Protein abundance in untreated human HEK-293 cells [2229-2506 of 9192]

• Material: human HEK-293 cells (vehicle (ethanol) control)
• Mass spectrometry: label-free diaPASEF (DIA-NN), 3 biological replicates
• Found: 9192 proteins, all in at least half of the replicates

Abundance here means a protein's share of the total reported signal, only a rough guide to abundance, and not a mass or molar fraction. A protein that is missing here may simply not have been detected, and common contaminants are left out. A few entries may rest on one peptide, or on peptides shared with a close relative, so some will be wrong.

Gene,Name,Share (ppm)
IRF2BPL,Probable E3 ubiquitin-protein ligase IRF2BPL,94
CWC15,Spliceosome-associated protein CWC15 homolog,94
LANCL2,LanC-like protein 2,94
ARGLU1,Arginine and glutamate-rich protein 1,94
RRP9,U3 small nucleolar RNA-interacting protein 2,94
YIPF5,Protein YIPF5,94
B2M,Beta-2-microglobulin,93
MRPL53,Large ribosomal subunit protein mL53,93
RSU1,Ras suppressor protein 1,93
TOR1AIP1,Torsin-1A-interacting protein 1,93
OSBPL11,Oxysterol-binding protein-related protein 11,93
ALKBH2,DNA oxidative demethylase ALKBH2,93
LRATD2,Protein LRATD2,93
SCAMP1,Secretory carrier-associated membrane protein 1,93
EMC7,Endoplasmic reticulum membrane protein complex subunit 7,93
POGZ,Pogo transposable element with ZNF domain,93
CHD8,Chromodomain-helicase-DNA-binding protein 8,93
MAP7,Ensconsin,93
HSPA2,Heat shock-related 70 kDa protein 2,93
CELF2,CUGBP Elav-like family member 2,93
TERF2IP,Telomeric repeat-binding factor 2-interacting protein 1,93
SCRIB,Protein scribble homolog,93
NDUFA7,NADH dehydrogenase [ubiquinone] 1 alpha subcomplex subunit 7,92
HSBP1,Heat shock factor-binding protein 1,92
XRCC1,DNA repair protein XRCC1,92
LAS1L,Ribosomal biogenesis protein LAS1L,92
MYO1D,Unconventional myosin-Id,92
DCTN3,Dynactin subunit 3,92
RAB8A,Ras-related protein Rab-8A,92
FBXL19,F-box/LRR-repeat protein 19,92
UBQLN2,Ubiquilin-2,92
MRPS31,Small ribosomal subunit protein mS31,92
RIOX2,Ribosomal oxygenase 2,92
SLC25A22,Mitochondrial glutamate carrier 1,92
LARS2,"Leucine--tRNA ligase, mitochondrial",92
MTCH1,Mitochondrial carrier homolog 1,92
LNPEP,Leucyl-cystinyl aminopeptidase,92
RP2,Protein XRP2,92
SARM1,NAD(+) hydrolase SARM1,92
PRPF38B,Pre-mRNA-splicing factor 38B,91
KIF20B,Kinesin-like protein KIF20B,91
TRAPPC2,Trafficking protein particle complex subunit 2,91
SDF4,45 kDa calcium-binding protein,91
MT-ND3,NADH-ubiquinone oxidoreductase chain 3,91
NDUFV3,"NADH dehydrogenase [ubiquinone] flavoprotein 3, mitochondrial",91
HECTD1,E3 ubiquitin-protein ligase HECTD1,91
LRWD1,Leucine-rich repeat and WD repeat-containing protein 1,91
LARP7,La-related protein 7,91
ALDH16A1,Aldehyde dehydrogenase family 16 member A1,91
NUBP2,Cytosolic Fe-S cluster assembly factor NUBP2,91
LASP1,LIM and SH3 domain protein 1,90
GYG1,Glycogenin-1,90
DBR1,Lariat debranching enzyme,90
NELFB,Negative elongation factor B,90
SART1,U4/U6.U5 tri-snRNP-associated protein 1,90
UBE2E1,Ubiquitin-conjugating enzyme E2 E1,90
ARRB2,Beta-arrestin-2,90
GBE1,"1,4-alpha-glucan-branching enzyme",90
NXN,Nucleoredoxin,90
IER3IP1,Immediate early response 3-interacting protein 1,90
FKBP15,FK506-binding protein 15,90
TMCO1,Calcium load-activated calcium channel,90
NXF1,Nuclear RNA export factor 1,90
LTV1,Protein LTV1 homolog,90
ARHGEF1,Rho guanine nucleotide exchange factor 1,90
ALG3,"Dol-P-Man:Man(5)GlcNAc(2)-PP-Dol alpha-1,3-mannosyltransferase",90
STX5,Syntaxin-5,90
PLPBP,Pyridoxal phosphate homeostasis protein,90
C1orf122,Uncharacterized protein C1orf122,90
PUM2,Pumilio homolog 2,90
LIMS1,LIM and senescent cell antigen-like-containing domain protein 1,90
STRN3,Striatin-3,90
COX5B,"Cytochrome c oxidase subunit 5B, mitochondrial",89
EXOC1,Exocyst complex component 1,89
GHITM,Growth hormone-inducible transmembrane protein,89
EP300,Histone acetyltransferase p300,89
NUP160,Nuclear pore complex protein Nup160,89
GLRX5,"Glutaredoxin-related protein 5, mitochondrial",89
KLC3,Kinesin light chain 3,89
CCNB1,G2/mitotic-specific cyclin-B1,89
SCML2,Sex comb on midleg-like protein 2,89
OSBP,Oxysterol-binding protein 1,89
NDUFA6,NADH dehydrogenase [ubiquinone] 1 alpha subcomplex subunit 6,89
NOP14,Nucleolar protein 14,89
GSTK1,Glutathione S-transferase kappa 1,89
POLR2C,DNA-directed RNA polymerase II subunit RPB3,89
OTULIN,Ubiquitin thioesterase otulin,89
ZPR1,Zinc finger protein ZPR1,89
NUP43,Nucleoporin Nup43,89
ITGA6,Integrin alpha-6,89
SIGMAR1,Sigma non-opioid intracellular receptor 1,89
WRNIP1,ATPase WRNIP1,88
PPID,Peptidyl-prolyl cis-trans isomerase D,88
ABCB10,"ATP-binding cassette sub-family B member 10, mitochondrial",88
MSI2,RNA-binding protein Musashi homolog 2,88
PAAF1,Proteasomal ATPase-associated factor 1,88
HMBS,Porphobilinogen deaminase,88
SNIP1,Smad nuclear-interacting protein 1,88
C11orf98,Uncharacterized protein C11orf98,88
ENOPH1,Enolase-phosphatase E1,88
BOD1L1,Biorientation of chromosomes in cell division protein 1-like 1,88
PBRM1,Protein polybromo-1,88
CEPT1,Choline/ethanolaminephosphotransferase 1,88
COPS7B,COP9 signalosome complex subunit 7b,88
SNX1,Sorting nexin-1,88
SCO1,"Protein SCO1 homolog, mitochondrial",88
PRKCA,Protein kinase C alpha type,88
XRCC4,DNA repair protein XRCC4,87
ARHGEF7,Rho guanine nucleotide exchange factor 7,87
MRPL33,Large ribosomal subunit protein bL33m,87
DYNLT1,Dynein light chain Tctex-type 1,87
PLRG1,Pleiotropic regulator 1,87
NR2F2,COUP transcription factor 2,87
CALD1,Caldesmon,87
PPP4R3A,Serine/threonine-protein phosphatase 4 regulatory subunit 3A,87
GNPNAT1,Glucosamine 6-phosphate N-acetyltransferase,87
SERINC1,Serine incorporator 1,87
TIGAR,"Fructose-2,6-bisphosphatase TIGAR",87
CD99,CD99 antigen,87
TRAF2,TNF receptor-associated factor 2,87
CDK5,Cyclin-dependent kinase 5,87
HAPLN2,Hyaluronan and proteoglycan link protein 2,87
GLG1,Golgi apparatus protein 1,87
TMTC3,Protein O-mannosyl-transferase TMTC3,87
NT5C,"5'(3')-deoxyribonucleotidase, cytosolic type",87
FAM136A,Protein FAM136A,87
SKIC3,Superkiller complex protein 3,87
HDGFL3,Hepatoma-derived growth factor-related protein 3,87
PDE6D,"Retinal rod rhodopsin-sensitive cGMP 3',5'-cyclic phosphodiesterase subunit delta",87
POLD2,DNA polymerase delta subunit 2,87
DCTN6,Dynactin subunit 6,87
ATP6V1C1,V-type proton ATPase subunit C 1,86
EIF2D,Eukaryotic translation initiation factor 2D,86
METTL13,eEF1A lysine and N-terminal methyltransferase,86
GSPT2,Eukaryotic peptide chain release factor GTP-binding subunit ERF3B,86
AP1B1,AP-1 complex subunit beta-1,86
RBP1,Retinol-binding protein 1,86
SUCLA2,"Succinate--CoA ligase [ADP-forming] subunit beta, mitochondrial",86
OSGEP,tRNA N6-adenosine threonylcarbamoyltransferase,86
GADD45GIP1,Large ribosomal subunit protein mL64,86
COX8A,"Cytochrome c oxidase subunit 8A, mitochondrial",86
YME1L1,ATP-dependent zinc metalloprotease YME1L1,86
NAA20,N-alpha-acetyltransferase 20,86
PAK4,Serine/threonine-protein kinase PAK 4,86
AKT1S1,Proline-rich AKT1 substrate 1,86
TIMM9,Mitochondrial import inner membrane translocase subunit Tim9,86
VMP1,Vacuole membrane protein 1,86
TPX2,Targeting protein for Xklp2,86
MRPS18B,Small ribosomal subunit protein mS40,85
SLC35A4,SLC35A4 upstream open reading frame protein,85
RABGGTB,Geranylgeranyl transferase type-2 subunit beta,85
MTARC1,Mitochondrial amidoxime-reducing component 1,85
RNF2,E3 ubiquitin-protein ligase RING2,85
GATAD2A,Transcriptional repressor p66-alpha,85
CDC73,Parafibromin,85
TSC22D2,TSC22 domain family protein 2,85
TBC1D13,TBC1 domain family member 13,85
PALM,Paralemmin-1,85
LCMT1,Leucine carboxyl methyltransferase 1,85
ZC3HAV1,Zinc finger CCCH-type antiviral protein 1,85
RNF7,RING-box protein 2,85
RAB32,Ras-related protein Rab-32,85
MRI1,Methylthioribose-1-phosphate isomerase,85
YKT6,Synaptobrevin homolog YKT6,85
SLC2A1,"Solute carrier family 2, facilitated glucose transporter member 1",85
GOLPH3,Golgi phosphoprotein 3,85
DCAF1,DDB1- and CUL4-associated factor 1,85
WDR48,WD repeat-containing protein 48,85
PPHLN1,Periphilin-1,85
RSL24D1,Probable ribosome biogenesis protein RLP24,85
SEC23IP,SEC23-interacting protein,85
HEXA,Beta-hexosaminidase subunit alpha,85
PROCR,Endothelial protein C receptor,85
FLYWCH2,FLYWCH family member 2,84
SUZ12,Polycomb protein SUZ12,84
TFIP11,Tuftelin-interacting protein 11,84
TWF2,Twinfilin-2,84
DUSP3,Dual specificity protein phosphatase 3,84
THUMPD1,THUMP domain-containing protein 1,84
GOLGA4,Golgin subfamily A member 4,84
UFL1,E3 UFM1-protein ligase 1,84
LIN7C,Protein lin-7 homolog C,84
ALG9,"Alpha-1,2-mannosyltransferase ALG9",84
RER1,Protein RER1,84
C12orf57,Protein C10,84
POLA2,DNA polymerase alpha subunit B,84
HPCAL1,Hippocalcin-like protein 1,84
FKBP5,Peptidyl-prolyl cis-trans isomerase FKBP5,84
ZC3HC1,Zinc finger C3HC-type protein 1,84
CD59,CD59 glycoprotein,84
MON2,Protein MON2 homolog,84
DHCR7,7-dehydrocholesterol reductase,84
MACF1,"Microtubule-actin cross-linking factor 1, isoforms 1/2/3/4/5",84
SUN2,SUN domain-containing protein 2,84
EPHX1,Epoxide hydrolase 1,84
CTSB,Cathepsin B,83
MRPS17,Small ribosomal subunit protein uS17m,83
PHF2,Lysine-specific demethylase PHF2,83
DNM3,Dynamin-3,83
LIN7A,Protein lin-7 homolog A,83
RCL1,RNA 3'-terminal phosphate cyclase-like protein,83
DHX36,ATP-dependent DNA/RNA helicase DHX36,83
NPLOC4,Nuclear protein localization protein 4 homolog,83
CSNK1E,Casein kinase I isoform epsilon,83
UBE2G1,Ubiquitin-conjugating enzyme E2 G1,83
SRCAP,Helicase SRCAP,83
FECH,"Ferrochelatase, mitochondrial",83
EXOC3,Exocyst complex component 3,83
SAFB2,Scaffold attachment factor B2,83
ATP6V1E1,V-type proton ATPase subunit E 1,83
NUP37,Nucleoporin Nup37,83
TRMT1,tRNA (guanine(26)-N(2))-dimethyltransferase,83
MRPL4,Large ribosomal subunit protein uL4m,83
TRRAP,Transformation/transcription domain-associated protein,83
DDX24,ATP-dependent RNA helicase DDX24,83
CAPN1,Calpain-1 catalytic subunit,83
ARMC1,Armadillo repeat-containing protein 1,83
MVB12A,Multivesicular body subunit 12A,83
AGO2,Protein argonaute-2,83
PPCS,Phosphopantothenate--cysteine ligase,83
NOC4L,Nucleolar complex protein 4 homolog,83
KLC2,Kinesin light chain 2,83
CCDC6,Coiled-coil domain-containing protein 6,83
RHOT1,Mitochondrial Rho GTPase 1,82
NUDT3,Diphosphoinositol polyphosphate phosphohydrolase 1,82
CLPX,"ATP-dependent clpX-like chaperone, mitochondrial",82
PSMG3,Proteasome assembly chaperone 3,82
ABHD14B,Putative protein-lysine deacylase ABHD14B,82
RFC1,Replication factor C subunit 1,82
RPP30,Ribonuclease P protein subunit p30,82
PAF1,RNA polymerase II-associated factor 1 homolog,82
STK26,Serine/threonine-protein kinase 26,82
YTHDF3,YTH domain-containing family protein 3,82
CDC27,Cell division cycle protein 27 homolog,82
RNASEH2C,Ribonuclease H2 subunit C,82
TLN2,Talin-2,82
DUS3L,tRNA-dihydrouridine(47) synthase [NAD(P)(+)]-like,82
CEP63,Centrosomal protein of 63 kDa,82
SIN3A,Paired amphipathic helix protein Sin3a,82
SCYL2,SCY1-like protein 2,82
LDAH,Lipid droplet-associated hydrolase,82
LCLAT1,Lysocardiolipin acyltransferase 1,81
PCYOX1L,Prenylcysteine oxidase 1-like,81
CGGBP1,CGG triplet repeat-binding protein 1,81
PLOD1,"Procollagen-lysine,2-oxoglutarate 5-dioxygenase 1",81
RIF1,Telomere-associated protein RIF1,81
TOR1A,Torsin-1A,81
KIF2C,Kinesin-like protein KIF2C,81
GLTP,Glycolipid transfer protein,81
CPT2,"Carnitine O-palmitoyltransferase 2, mitochondrial",81
POLR1F,DNA-directed RNA polymerase I subunit RPA43,81
MAPK9,Mitogen-activated protein kinase 9,81
ATXN2,Ataxin-2,81
CHMP3,Charged multivesicular body protein 3,81
MAP2K3,Dual specificity mitogen-activated protein kinase kinase 3,81
SPCS3,Signal peptidase complex subunit 3,81
RRAGA,Ras-related GTP-binding protein A,81
TRIQK,Triple QxxK/R motif-containing protein,81
DPYSL5,Dihydropyrimidinase-related protein 5,81
TMEM97,Sigma intracellular receptor 2,81
WNK1,Serine/threonine-protein kinase WNK1,81
TAB1,TGF-beta-activated kinase 1 and MAP3K7-binding protein 1,81
MCFD2,Multiple coagulation factor deficiency protein 2,81
SQSTM1,Sequestosome-1,81
MRPS26,Small ribosomal subunit protein mS26,81
SHMT1,"Serine hydroxymethyltransferase, cytosolic",80
IMP4,U3 small nucleolar ribonucleoprotein protein IMP4,80
ARIH1,E3 ubiquitin-protein ligase ARIH1,80
MOV10,Helicase MOV-10,80
FAU,Ubiquitin-like FUBI-ribosomal protein eS30 fusion protein,80
ABCF3,ATP-binding cassette sub-family F member 3,80
RNF213,E3 ubiquitin-protein ligase RNF213,80
EXOSC7,Exosome complex component RRP42,80
FUNDC2,FUN14 domain-containing protein 2,80
PLS1,Plastin-1,80
TBC1D10B,TBC1 domain family member 10B,80
SYNGR1,Synaptogyrin-1,80
PRPSAP1,Phosphoribosyl pyrophosphate synthase-associated protein 1,80